== K Homology domain-containing protein (fubl-3), Caenorhabditis elegans ==

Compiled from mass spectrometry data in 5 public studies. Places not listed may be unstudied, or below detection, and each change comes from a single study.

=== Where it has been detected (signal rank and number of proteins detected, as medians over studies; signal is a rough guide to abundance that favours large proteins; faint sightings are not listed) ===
whole animal	no. 3300 of 5200 (2 studies, 3000 to 3500)

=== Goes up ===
day 6 vs day 0, wild type — insoluble protein aggregates from Caenorhabditis elegans — 2.6× (n=3)
ufd-3 mutant vs wild type — whole Caenorhabditis elegans worms — 1.7× (n=3)
added Sip1 vs no added chaperone — soluble fraction of lysate from non-synchronized hsp-17 deletion Caenorhabditis elegans heated at 37 °C — 1.6× (n=4)

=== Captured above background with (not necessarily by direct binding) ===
UV-crosslinked vs non-crosslinked oligo(dT) capture, wild type — oligo(dT) pull-downs from young adult wild-type Caenorhabditis elegans worms — 150× (n=2)
UV-crosslinked vs non-crosslinked oligo(dT) capture, vhl-1(ok161) mutant — oligo(dT) pull-downs from young adult vhl-1(ok161) mutant Caenorhabditis elegans worms — 13× (n=2)